**C9orf78 Chromosome 9 open reading frame 78 in Chlorocebus sabaeus**

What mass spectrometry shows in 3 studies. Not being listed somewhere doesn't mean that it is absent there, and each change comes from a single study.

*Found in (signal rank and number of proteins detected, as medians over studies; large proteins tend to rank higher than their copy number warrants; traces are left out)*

- Vero E6 cells; no. 1500 of 5100 (2 studies, 1200 to 1900)
- COS-7 cells; no. 1900 of 7900 (1 study)
- Vero E6 cells (Chlorocebus sabaeus with Severe acute respiratory syndrome coronavirus 2); no. 1700 of 5200 (2 studies, 1000 to 2300)